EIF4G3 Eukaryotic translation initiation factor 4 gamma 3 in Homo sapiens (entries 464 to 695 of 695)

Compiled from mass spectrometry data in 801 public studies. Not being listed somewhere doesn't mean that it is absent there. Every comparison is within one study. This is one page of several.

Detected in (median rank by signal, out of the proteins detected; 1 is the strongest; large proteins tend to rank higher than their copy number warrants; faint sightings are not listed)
NCI-H1975 cells; #4000 of 7900 (1 study)
HPNE cells; #3100 of 4900 (1 study)
pelvis; #3300 of 5400 (1 study)
MDA-MB-468 cells; #4700 of 11000 (1 study)
naive pluripotent stem cells; #3000 of 4300 (1 study)
enteroids; #3600 of 6300 (1 study)
IGROV1 cells; #3300 of 5200 (1 study)
OV231 cells; #3900 of 7200 (1 study)
peripheral blood leukemia cells; #3500 of 5600 (3 studies, 3400 to 3800)
liver metastasis; #3900 of 7000 (1 study)
KG-1 cells; #3600 of 6000 (1 study)
JHOC-5 cells; #3900 of 6900 (2 studies, 2700 to 5000)
prostate cancer organoids; #3900 of 7100 (1 study)
ME-1 cells; #3600 of 5800 (1 study)
patient-derived tumoroids; #3800 of 6600 (1 study)
SCaBER cells; #3500 of 5400 (1 study)
skull; #3400 of 5100 (1 study)
myocardium; #3700 of 6000 (1 study)
KM12C cells; #4000 of 6800 (1 study)
HUVEC-CS cells; #3800 of 5900 (1 study)
HMC3 cells; #4400 of 8200 (1 study)
skin organoid epidermis; #4100 of 7100 (1 study)
PEO1 cells; #3900 of 6300 (1 study)
LGG275 astrocytoma cells; #3600 of 5300 (1 study)
right atrium; #3600 of 5200 (1 study)
DU145 cells; #3900 of 6000 (1 study)
transplanted colon organoids; #4100 of 6700 (1 study)
COR-L24 cells; #4600 of 8500 (1 study)
IMR-90 cells; #4300 of 7500 (1 study)
KM12SM cells; #4100 of 6700 (1 study)
telencephalic organoids; #3900 of 5900 (1 study)
proximal tubular epithelial cells; #4000 of 6400 (1 study)
JeKo-1 cells; #3800 of 5500 (1 study)
HEL cells; #3800 of 5500 (1 study)
skin tumor; #4100 of 6500 (1 study)
Panc 10.05 cells; #3800 of 5500 (1 study)
A549-ACE2 cells (Homo sapiens with Severe acute respiratory syndrome-related coronavirus); #3900 of 5700 (1 study)
intestinal organoid monolayers (Homo sapiens with microbial community); #4200 of 6300 (1 study)
choroid plexus organoids; #4300 of 6300 (1 study)
RCC4 cells; #4300 of 6300 (1 study)
T-ALL cells; #5000 of 7500 (1 study)

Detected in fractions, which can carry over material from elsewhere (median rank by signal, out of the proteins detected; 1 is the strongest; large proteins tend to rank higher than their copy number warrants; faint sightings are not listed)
adipocytes, mitochondria; #220 of 2000 (1 study)
fibroblasts, organelles (Homo sapiens with Murine respirovirus); #470 of 6700 (1 study)
fibroblasts, organelles; #480 of 6700 (1 study)
HEK293T cells, microsomes; #600 of 6400 (1 study)
HEK293F cells, sucrose cushion pellet; #390 of 2000 (1 study)
Huh7 cells, cytoplasm; #740 of 5700 (1 study)
NCCIT cells, membranes; #720 of 3400 (1 study)
fibroblasts, nucleus (Homo sapiens with Murine respirovirus); #1100 of 6600 (1 study)
fibroblasts, nucleus; #1100 of 6600 (1 study)
fibroblasts, cytosol; #1200 of 6100 (1 study)
fibroblasts, cytosol (Homo sapiens with Murine respirovirus); #1300 of 5900 (1 study)
HEK293 cells, soluble fraction; #1300 of 4300 (1 study)
HBEC34-KT cells, culture medium; #1500 of 5000 (1 study)
HEK293F cells, cytoplasm; #1600 of 5700 (1 study)
foreskin fibroblasts, cytoplasm; #1700 of 5900 (1 study)
engineered vascular tissue, soluble extract; #2100 of 8100 (1 study)
glioblastoma cells, mitochondria-associated membranes; #2100 of 7500 (1 study)
engineered vascular tissue, ECM-enriched extract (guanidine); #2200 of 7800 (1 study)

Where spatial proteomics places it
cytosol, including cytoskeleton; HCC827 cells, NCI-H322 cells, U251 cells
ribosome; SGBS adipocytes, iNeurons, CFBE41o- cells
nucleus; U2OS cells, THP-1 cells

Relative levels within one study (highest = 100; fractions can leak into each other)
thyroid cancer cells 100, pleura cancer cell lines 98, central nervous system cancer cell lines 89, soft tissue cancer cell lines 80, down to biliary tract cancer cell lines 48
HCC70 cells 100, BT-549 cells 90, MCF7 cells 80, SK-BR-3 cells 73, down to HCC1569 cells 51
BT-549 cells 100, MDA-MB-231 cells 84, SUM185PE cells 80, MDA-MB-453 cells 70, down to MDA-MB-468 cells 32
hepatic stellate cells 100, liver sinusoidal endothelial cells 87, Kupffer cells 10
KOPN-8 cells cell surface 100
OCI-AML3 cells 100, SET-2 cells 76, OCI-AML2 cells 67, MM6 cells 63, down to KG-1 cells 16
SK-MEL-3 cells 100, G-361 cells 86, SH-4 cells 74, A375 cells 64, down to RPMI-7951 cells 50
NALM-6 cells 100, Jurkat cells 90, SEM cells 70, 697 cells 70, down to MHH-CALL-2 cells 35
TT cells 100, SU.86.86 cells 90, COR-L24 cells 50, KYSE-270 cells 18
SK-N-AS cells 100, HEK293T cells 74, CAL-33 cells 60, Jurkat cells 48
HEK293T cells 100, RPE1 cells 98, HCT116 cells 42, U2OS cells 41
BLM cells 100, NCI-H2030 cells 87, LPS141 cells 78, SK-MEL-2 cells 77, down to NCI-H1975 cells 40
PANC-1 cells 100, HPAC cells 57, MIA PaCa-2 cells 52, AsPC-1 cells 44, down to Panc 10.05 cells 17
HEK293 cells 100, GAMG cells 79, LNCaP cells 50, A549 cells 43, down to U2OS cells 18
PH5CH-LTm cells 100, PH5CM-LTb1 cells 92, PH5CH cells 82, HLE cells 73, down to HepG2 cells 44
KURAMOCHI cells 100, SK-OV-3 cells 51, OVSAHO cells 45, A2780 cells 39, down to IGROV1 cells 23
fractions of neural stem cells: cytosol 100, whole 87, nucleus 43
fractions of HEK293T cells: whole 100, microsomes 84, REEP5-positive ER membrane vesicles 35

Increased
primary B cells isolated from human peripheral blood and cultured | EBV infection (2 days) vs uninfected | 1.4x (n=3)
primary B cells isolated from human peripheral blood and cultured | EBV infection (4 days) vs uninfected | 1.5x (n=3)
primary B cells isolated from human peripheral blood and cultured | EBV infection (7 days) vs uninfected | 1.4x (n=3)
primary B cells isolated from human peripheral blood and cultured | EBV infection (14 days) vs uninfected | 1.3x (n=3)
surgically resected breast tissue from patients with triple-negative breast cancer | triple-negative breast tumor vs matched adjacent non-tumor tissue | 1.7x (n=9)
human BT-549 breast cancer cells vs human MCF-10A breast epithelial cells | BT-549 triple-negative breast cancer cells vs non-tumorigenic MCF-10A cells | 2x (n=9)
human Calu-3 cells | SARS-CoV-2 infection (24 h) vs mock | 1.3x (n=3)
FACS-sorted erythroid cells from in vitro differentiation of human CD34+ hematopoietic stem and progenitor cells | orthochromatic stage vs polychromatophilic stage | 5.1x (n=4)
crude chromatin fraction of human HEK293 cells | heat shock vs control | 1.8x (n=3)
crude chromatin fraction of human HEK293 cells | heat shock followed by recovery vs control | 1.6x (n=3)
human hiPSC-derived Ngn2-induced neurons vs human hiPSCs | Ngn2-induced neurons (18 days) vs hiPSCs | 1.9x (n=2)
human iPSC-derived NGN2-induced glial-free excitatory neurons (igNeurons) differentiated from iPSCs | day 40 neurons vs undifferentiated iPSCs | 1.6x (n=3)
human iPSC-derived cells carrying doxycycline-inducible NGN2, cultured feeder-free | day 7 of neuronal induction vs undifferentiated iPSCs | 2.3x (n=3)
human iPSC-derived cells carrying doxycycline-inducible NGN2, cultured feeder-free | day 14 of neuronal induction vs undifferentiated iPSCs | 1.9x (n=3)
intestinal biopsies (ileum or colon) from newly diagnosed, treatment-naive patients and healthy controls | Crohn's disease vs healthy control | 1.6x (n=67)
human KOLF2.1J iPSCs differentiated into neurons in culture | day 10 of neuronal differentiation vs undifferentiated iPSCs | 1.6x (n=5)
human KOLF2.1J iPSCs differentiated into neurons in culture | day 14 of neuronal differentiation vs undifferentiated iPSCs | 1.5x (n=5)
human K562 cells with SNORD127 gene inactivated | PMA vs untreated, in SNORD127-inactivated cells | 1.5x (n=3)
iPSC-derived kidney organoids at day 25 of differentiation | hypoxia (1% O2, 48 h) then 5-day normoxic recovery vs normoxia at day 25 | 2.5x (n=4)
kidney organoids differentiated from human induced pluripotent stem cells | day 34 vs day 22 of differentiation | 1.8x (n=3)
human LUHMES cells differentiated towards neurons in culture | day 15 of differentiation vs day 0, wild type | 2.1x (n=3)
human MDA-MB-231 breast cancer cells | palbociclib (7 days) vs DMSO, in serum-containing medium | 1.3x (n=2)
human MDA-MB-231 breast cancer cells | palbociclib (7 days) vs DMSO, serum-free medium for the last 24 h | 1.4x (n=3)
human MDA-MB-231 breast cancer cells vs human MCF-10A breast epithelial cells | MDA-MB-231 triple-negative breast cancer cells vs non-tumorigenic MCF-10A cells | 2.1x (n=9)
human RD embryonal rhabdomyosarcoma cells | STAU1 knockdown vs control | 2x (n=3)
human naive pluripotent stem cells differentiated in 2D culture toward trophectoderm | 2% DMSO vs N2B27 medium without DMSO | 1.6x

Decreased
human A1847 ovarian cancer cells | dBET6-resistant vs parental | 1.6x (n=4)
human bone marrow-derived mesenchymal stromal cells expanded in culture | adipogenic differentiation (14 days) vs undifferentiated | 2.3x (n=5)
human EW-1 Ewing sarcoma cells with doxycycline-inducible EWSR1-FLI1 shRNA | doxycycline-induced EWSR1-FLI1 knockdown vs untreated | 2.7x (n=3)
frontal cortex tissue homogenates from human donors | cerebral amyloid angiopathy vs non-demented controls (Braak 0-3) | 1.8x (n=5)
human HEK293T cells | chronic heat stress 39 °C for 1 day vs 37 °C, wild type | 1.7x (n=3)
human HEK293T cells | chronic heat stress 39 °C for 4 days vs 37 °C, Hsp90α knockout | 2.5x (n=3)
human HEK293T cells | chronic heat stress 39 °C for 1 day vs 37 °C, Hsp90β knockout | 1.6x (n=3)
human HEK293T cells | chronic heat stress 39 °C for 4 days vs 37 °C, Hsp90β knockout | 2x (n=3)
human HEK293T cells | MG132 vs DMSO in cysteine-free medium | 2x (n=4)
H9 human embryonic stem cells differentiating into induced neurons by NGN2 induction | day 2 vs day 0 of neuronal differentiation | 1.3x (n=2)
H9 human embryonic stem cells differentiating into induced neurons by NGN2 induction | day 4 vs day 0 of neuronal differentiation | 1.7x (n=2)
H9 human embryonic stem cells differentiating into induced neurons by NGN2 induction | day 6 vs day 0 of neuronal differentiation | 1.6x (n=2)
H9 human embryonic stem cells differentiating into induced neurons by NGN2 induction | day 8 vs day 0 of neuronal differentiation | 1.8x (n=2); this study has 2 more such comparisons
human induced pluripotent stem cells 201B7 vs human dermal fibroblasts HDF1388 in culture | iPSC 201B7 vs parental dermal fibroblasts | 1.9x (n=3)
human Ff-I01 iPSCs differentiated into hepatocyte-like cells in 2D culture | day 7 of differentiation vs day 0 iPSCs | 2.2x (n=3)
human Ff-I01 iPSCs differentiated into hepatocyte-like cells in 2D culture | day 9 of differentiation vs day 0 iPSCs | 1.9x (n=3)
human Ff-I01 iPSCs differentiated into hepatocyte-like cells in 2D culture | day 11 of differentiation vs day 0 iPSCs | 1.6x (n=3)
human Ff-I01 iPSCs differentiated into hepatocyte-like cells in 2D culture | day 13 of differentiation vs day 0 iPSCs | 1.7x (n=3); this study has 2 more such comparisons
liver tissue from patients with hepatocellular carcinoma | hepatocellular carcinoma tumor vs adjacent non-tumor tissue | 2.4x (n=124)
human MOLM-14 acute myeloid leukemia cells | 100 nM crenolanib vs DMSO control | 1.4x (n=3)
human PaTu-8902 pancreatic cancer cells | 500 nM brequinar (7 days) vs DMSO | 1.3x (n=3)
human PaTu-8902 pancreatic cancer cells | 5 uM brequinar (7 days) vs DMSO | 1.4x (n=3)

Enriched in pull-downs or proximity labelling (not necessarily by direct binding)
PhastID proximity-labeling streptavidin pull-downs from human A549 cells | KRAS G12V PhastID pull-down vs no-bait control | 3.3x (n=3)
human cells expressing BirA-FLAG fusion proteins, biotin-labelled proteins | EIF4A2-BirA-FLAG BioID vs empty BirA-FLAG BioID | 14x (n=2)
human cells expressing BirA-FLAG fusion proteins, biotin-labelled proteins | EIF4A2-BirA-FLAG BioID vs EGFP-BirA-FLAG BioID | 17x (n=2)
streptavidin pull-downs of biotinylated proteins from cultured human epithelial cells expressing BioID2 constructs | BioID2-CRBN pull-down vs control | 4.4x (n=5)
anti-HA pull-downs from human cultured cells arrested in mitosis with nocodazole and treated with BI-2536 | PLK1-3HA pull-down vs control pull-down | quantified only in PLK1-3HA (n=6)
anti-EZH1 pull-downs from human fibroblasts vs anti-IgG pull-downs from human fibroblasts | EZH1 pull-down vs IgG control, cycling cells | 39x (n=3)
streptavidin pull-downs of biotinylated proteins from human Flp-In T-REx 293 cells expressing FLAG-TurboID constructs | FLAG-TurboID-UPF1 vs FLAG-TurboID alone, in SMG7 knockout cells | 7.4x (n=3)
streptavidin pull-downs of biotinylated proteins from human Flp-In T-REx 293 cells expressing FLAG-TurboID constructs | FLAG-TurboID-UPF1 vs FLAG-TurboID alone, in SMG7 knockout cells with SMG5 knockdown | 6.7x (n=3)
lncRNA RAP-MS pull-downs from human foreskin fibroblasts lytically infected with HCMV Toledo | RNA1.2 sense probe vs antisense probe | quantified only in RNA1.2 sense (n=2)
lncRNA RAP-MS pull-downs from human foreskin fibroblasts lytically infected with HCMV Toledo | RNA4.9 sense probe vs antisense probe | quantified only in RNA4.9 sense (n=2)
lncRNA RAP-MS pull-downs from human foreskin fibroblasts lytically infected with HCMV Toledo | RNA2.7 sense probe vs antisense probe | quantified only in RNA2.7 sense (n=2)
streptavidin pull-downs of biotinylated proteins from human HEK293 cells expressing BioID2 fusions | nsp1-BioID2 pull-down vs BioID2-HA control pull-down | 4.9x (n=2)
streptavidin pull-downs of biotinylated proteins from human HEK293 Flp-In T-REx cells | BioID2-RPA1 pull-down vs parental cells without bait, untreated | quantified only in RPA1 untreated (n=3)
streptavidin pull-downs of APEX-ABCC4 proximity labeling in ABCC4-knockout HEK293 cells | APEX-ABCC4 vs knockout cells without APEX construct, DMSO-treated | quantified only in ABCC4 DMSO (n=2)
streptavidin pull-downs of biotinylated proteins from human HEK293 DPP9 knockout Flp-In T-REx cells | HA-miniTurboID-DPP9 pull-down vs DPP9 knockout cells without bait | quantified only in mTB-DPP9 bait (n=3)
NeutrAvidin pull-downs of biotinylated proteins from human HEK293T cells expressing mitochondria-targeted BioID2 fusions | active ARL5B (Q70L) bait vs BioID2 alone | 2.5x (n=3)
Strep-Tactin pull-downs from human HEK293T cell lysate | ubiquitin pull-down vs empty beads | quantified only in ubiquitin (n=3)
human 293T cells expressing APEX2 alone or APEX2-tagged ER exit site components | APEX2-SEC12 vs APEX2 alone, in TECPR2 mutant cells | 9.5x (n=4)
human 293T cells expressing APEX2 alone or APEX2-tagged ER exit site components | APEX2-SEC13 vs APEX2 alone, in TECPR2 mutant cells | 15x (n=4)
human 293T cells expressing APEX2 alone or APEX2-tagged ER exit site components | APEX2-SEC16A vs APEX2 alone, in TECPR2 mutant cells | 13x (n=4)
human 293T cells expressing APEX2 alone or APEX2-tagged ER exit site components | APEX2-SEC23A vs APEX2 alone, in TECPR2 mutant cells | 8.7x (n=4); this study has 3 more such comparisons
BioID streptavidin pull-downs from human HEK293T cells | TRMT112-BirA* pull-down vs BirA* alone | 5.3x (n=5)
BioID2 streptavidin pull-downs from human HEK293T cells | BioID2-LRRK2 pull-down vs BioID2 tag alone | 8.8x (n=9)
anti-HA pull-downs from human HT29 colorectal cancer cells with doxycycline-induced transgene | POU5F1B-HA pull-down vs GFP control | 2.1x (n=3)
streptavidin pull-downs from human NB4 promyelocytic leukemia cells differentiated with ATRA for 7 days | BirA-KINDLIN3 vs wild type, both with biotin | quantified only in BirA-KINDLIN3 + biotin (n=3)
streptavidin pull-downs from human NB4 promyelocytic leukemia cells differentiated with ATRA for 7 days | BirA-KINDLIN3 vs wild type, both without added biotin | quantified only in BirA-KINDLIN3 no biotin (n=3)
immunoprecipitates from oocyte-like cells differentiated from human H9 embryonic stem cells with BMP4 and BOLL overexpression | anti-BOLL pull-down vs IgG control pull-down | 5.3x (n=2)
streptavidin pull-downs from human SH-SY5Y cells stably expressing myc-APEX2-CCNF | APEX2-CCNF biotinylation with biotin-phenol vs without biotin-phenol | 2.5x (n=3)
nucleic acid affinity pull-downs from lysates of human THP-1 cells | 5' cap0 dsRNA vs 5' hydroxyl dsRNA | 7600x (n=4)
streptavidin pull-downs of APEX-biotinylated proteins from tetracycline-induced human U2OS cells under sodium arsenate stress | G3BP1-APEX vs NES-APEX pull-down, both with DMSO and arsenate stress | 7.7x (n=3)
streptavidin pull-downs of APEX-biotinylated proteins from tetracycline-induced human U2OS cells under sodium arsenate stress | G3BP1-APEX vs NES-APEX pull-down, both with QUMA-1 and arsenate stress | 7.6x (n=4)
streptavidin pull-downs of biotinylated proteins from human U87-MG cells expressing doxycycline-induced MX2 constructs with TurboID | MX2-TurboID fusion vs TurboID released from MX2 (T2A control), both infected with HSV-1 | 2.2x (n=4)

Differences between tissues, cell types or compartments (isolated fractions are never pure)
Homo sapiens | cancer-associated fibroblasts vs cancer cell lines | 1.8x higher (n=3)
Homo sapiens CD4+ T cells | nucleus vs cytosol, resting cells | 5.6x lower (n=3)
Homo sapiens CD4+ T cells | membrane/organelle fraction vs cytosol, resting cells | 3.1x lower (n=3)
cortical brain tissue of healthy adult humans | isolated cerebral vessels vs bulk cortical tissue | 2.9x lower (n=4)
laser-microdissected epithelial cells from human fallopian tube lesions and high-grade serous carcinoma | FOXJ1-positive vs FOXJ1-negative epithelium | 1.7x higher (n=25)
Homo sapiens | fibroblasts vs iPSCs | 1.5x higher (n=3)
Homo sapiens | foreskin fibroblasts vs HS980 embryonic stem cells | 1.4x higher (n=3)
Homo sapiens foreskin fibroblasts | nuclear vs cytoplasmic fraction, mock-infected | 3.2x lower (n=3)
Homo sapiens | HCT116 vs HCT15 cells, both with BSA vehicle | 2.3x lower (n=6)
Homo sapiens HEK293F cells | nuclear fraction vs cytoplasmic fraction | 2.6x lower (n=4)
Homo sapiens | HepG2 cells vs PH5CH hepatocytes | 1.9x lower (n=3)
Homo sapiens | KURAMOCHI vs OVSAHO cells | 2.1x higher (n=6)
Homo sapiens | KURAMOCHI vs NIHOVCAR3 cells | 3.5x higher (n=6)
Homo sapiens | KURAMOCHI vs CAOV3 cells | 3x higher (n=6)
human neural stem cells | nucleus vs whole cell input | 1.7x lower (n=4)
human neural stem cells | nucleus vs cytosol | 2x lower (n=4)
Homo sapiens | islets vs exocrine tissue, non-pregnant | 1.6x higher (n=6)

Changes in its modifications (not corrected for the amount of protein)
S1074 phosphorylation (O43432): human retinal pigment epithelial cells | okadaic acid vs untreated | 5.1x higher (n=3)
S1080 phosphorylation (O43432): human PANC-1 pancreatic carcinoma cells | vvDD-IL2 vaccinia virus infection vs mock | 2.4x higher (n=4)
S1156 phosphorylation (O43432): human HMEC-1 microvascular endothelial cells | calcium ionophore-derived EVs (30 min) vs PBS | 1.5x lower (n=3)
S1156 phosphorylation (O43432): human Jurkat T cells | activation for 6 h vs unstimulated | 1.6x lower (n=3)
S1156 phosphorylation (O43432): human retinal pigment epithelial cells | USP7 inhibitor (2 h) vs untreated | 1.3x lower (n=3)
S1156 phosphorylation (O43432): human retinal pigment epithelial cells | USP7 inhibitor (4 h) vs untreated | 1.3x lower (n=2)
S1156 phosphorylation (O43432): differentiated human SGBS adipocytes at day 12 vs human SGBS preadipocytes | differentiated adipocytes (solvent) vs preadipocytes | 3x higher (n=4)
S1165 phosphorylation (O43432): human PANC-1 pancreatic carcinoma cells | vvDD-IL2 vaccinia virus infection vs mock | 2.5x higher (n=4)
S1165 phosphorylation (O43432): human retinal pigment epithelial cells | USP7 inhibitor (2 h) vs untreated | 1.4x lower (n=3)
S1165 phosphorylation (O43432): human retinal pigment epithelial cells | USP7 inhibitor (4 h) vs untreated | 1.4x lower (n=2)
S1190 phosphorylation (O43432): human MIA PaCa-2 pancreatic cancer cells | MRTX1257 (24 h) vs DMSO | 1.4x higher (n=4)
S1218 phosphorylation (O43432): human pancreatic ductal adenocarcinoma cells | copanlisib plus subasumstat (24 h) vs vehicle control (24 h) | 1.7x higher (n=3)
S1409 phosphorylation (O43432): human NCI-H358 lung cancer cells | MRTX1257 (72 h) vs DMSO | 1.3x lower (n=4)
S1409 phosphorylation (O43432): human retinal pigment epithelial cells | USP7 inhibitor (2 h) vs untreated | 1.5x lower (n=3)
S1409 phosphorylation (O43432): human retinal pigment epithelial cells | USP7 inhibitor (4 h) vs untreated | 1.7x lower (n=2)
S1409 phosphorylation (O43432): human retinal pigment epithelial cells | okadaic acid vs untreated | 1.6x lower (n=3)
S1409 phosphorylation (O43432): human U251 glioblastoma cells | 10 µM ALGERNON (72 h) vs untreated | 1.8x lower (n=4)
S1582 phosphorylation (O43432): human pluripotent stem cells differentiating into cerebral organoids | 4 days vs 0 min of differentiation | 1.8x higher (n=4)
S1582 phosphorylation (O43432): human pluripotent stem cells differentiating into cerebral organoids | 8 days vs 0 min of differentiation | 2.2x higher (n=4)
S230 phosphorylation (O43432): human NCI-H358 lung cancer cells | MRTX1257 (24 h) vs DMSO | 1.5x lower (n=4)
S230 phosphorylation (O43432): human HCT116 cells | Salmonella infection (30 min) vs uninfected | 1.8x higher (n=3)
S230 phosphorylation (O43432): human HCT116 cells | Salmonella infection (2 h) vs uninfected | 2.1x higher (n=3)
S230 phosphorylation (O43432): human foreskin fibroblast HFF-1 cells | monkeypox virus infection (24 h) vs mock | 2.8x higher (n=5)
S230 phosphorylation (O43432): human OVCAR5 ovarian cancer cells | cisplatin for 24 h vs untreated, V5-CT45 cells | 1.8x lower (n=4)
S230 phosphorylation (O43432): human RPE1 epithelial cells | DYRK1B-SFB overexpression (doxycycline, 36 h) vs DYRK1B control line | 1.3x higher (n=2)
S230 phosphorylation (O43432): CMAS knockout THP-1 macrophages stimulated with LPS | lipid-tethered Siglec-9 glycopolypeptide vs vehicle, both with LPS for 5 min | 1.4x lower (n=3)
S232 phosphorylation (O43432): human 59M ovarian cancer cells | CT45 siRNA vs control siRNA, carboplatin | 1.6x lower (n=4)
S232 phosphorylation (O43432): human HCT116 cells | Salmonella infection (30 min) vs uninfected | 1.7x higher (n=3)
S232 phosphorylation (O43432): human HCT116 cells | Salmonella infection (2 h) vs uninfected | 2x higher (n=3)
S232 phosphorylation (O43432): human foreskin fibroblast HFF-1 cells | monkeypox virus infection (24 h) vs mock | 2.6x higher (n=5)
S232 phosphorylation (O43432): human OVCAR5 ovarian cancer cells | cisplatin for 24 h vs untreated, V5-CT45 cells | 2.3x lower (n=4)
S232 phosphorylation (O43432): human retinal pigment epithelial cells | USP7 inhibitor (4 h) vs untreated | 1.6x lower (n=2)
S232 phosphorylation (O43432): human retinal pigment epithelial cells | okadaic acid vs untreated | 1.7x lower (n=3)
S232 phosphorylation (O43432): differentiated human SGBS adipocytes at day 12 | 2 µM rosiglitazone vs solvent control | 4.6x higher (n=4)
S232 phosphorylation (O43432): differentiated human SGBS adipocytes at day 12 vs human SGBS preadipocytes | differentiated adipocytes (solvent) vs preadipocytes | 6.2x lower (n=4)
S240 phosphorylation (O43432): human BL-2 Burkitt lymphoma cells | rapamycin vs DMSO, both with anti-IgM | 2x higher (n=2)
S240 phosphorylation (O43432): human PANC-1 pancreatic carcinoma cells | vvDD-IL2 vaccinia virus infection vs mock | 1.7x lower (n=4)
S495 phosphorylation (O43432): human 59M ovarian cancer cells | CT45 siRNA vs control siRNA, untreated | 1.9x lower (n=4)
S495 phosphorylation (O43432): human BL-2 Burkitt lymphoma cells | 30 min anti-IgM stimulation vs unstimulated, both with DMSO solvent | 1.3x lower (n=2)
S495 phosphorylation (O43432): washed blood platelets from healthy adult volunteers | CRP-XL (10 µg/ml, 5 min) vs resting | 1.7x lower (n=5)
S495 phosphorylation (O43432): human Jurkat T cells | activation for 6 h vs unstimulated | 1.6x lower (n=3)
S495 phosphorylation (O43432): human OVCAR5 ovarian cancer cells | cisplatin for 24 h vs untreated, V5-CT45 cells | 2x lower (n=4)
S495 phosphorylation (O43432): human PANC-1 pancreatic carcinoma cells | vvDD-IL2 vaccinia virus infection vs mock | 1.4x lower (n=4)
S495 phosphorylation (O43432): human RPE-1 retinal pigment epithelial cells | DYRK1A(WT)-SFB overexpression vs parental | 1.4x higher (n=4)
S495 phosphorylation (O43432): human RPE-1 retinal pigment epithelial cells | kinase-dead DYRK1A(K188R)-SFB vs wild-type DYRK1A-SFB overexpression | 1.4x lower (n=4)
S495 phosphorylation (O43432): human skin-derived mast cells cultured from skin | SCF (8 min) vs untreated | 3x lower (n=3)
S495 phosphorylation (O43432): human skin-derived mast cells cultured from skin | SCF (30 min) vs untreated | 4x lower (n=3)
S495 phosphorylation (O43432): human skin-derived mast cells cultured from foreskin tissue | SCF (8 min) vs untreated | 3x lower (n=3)
S495 phosphorylation (O43432): human skin-derived mast cells cultured from foreskin tissue | SCF (30 min) vs untreated | 4x lower (n=3)
S495 phosphorylation (O43432): human pluripotent stem cells differentiating into cerebral organoids | 4 days vs 0 min of differentiation | 1.4x higher (n=4)
S495 phosphorylation (O43432): human pluripotent stem cells differentiating into cerebral organoids | 8 days vs 0 min of differentiation | 1.4x higher (n=4)
S495 phosphorylation (O43432): human T24 bladder cancer cells | hypoxia and glucose deprivation vs normoxia and glucose-replete | 1.7x higher (n=3)
S495 phosphorylation (O43432): human U251 glioblastoma cells | 10 µM ALGERNON (72 h) vs untreated | 1.6x lower (n=4)
T168 phosphorylation (O43432): human U251 glioblastoma cells | 10 µM ALGERNON (72 h) vs untreated | 1.5x lower (n=4)
T438 phosphorylation (O43432): human HaCaT cells | 10% serum (10 min) vs untreated | 4x lower (n=4)